PP_3008 – Lipoprotein in Pseudomonas putida

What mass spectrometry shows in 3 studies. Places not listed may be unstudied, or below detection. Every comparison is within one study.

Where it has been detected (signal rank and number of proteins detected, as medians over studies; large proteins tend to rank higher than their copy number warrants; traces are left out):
* cultured cells: #1800 of 2600 (3 studies, 1000 to 2300)

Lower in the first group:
* Pseudomonas putida KT2440 cells; 0.5 uM PQQ vs DMSO, start-phase culture: 2.3× (n=4)
* Pseudomonas putida KT2440 cells; 50 uM PQQ vs DMSO, start-phase culture: 6.6× (n=4)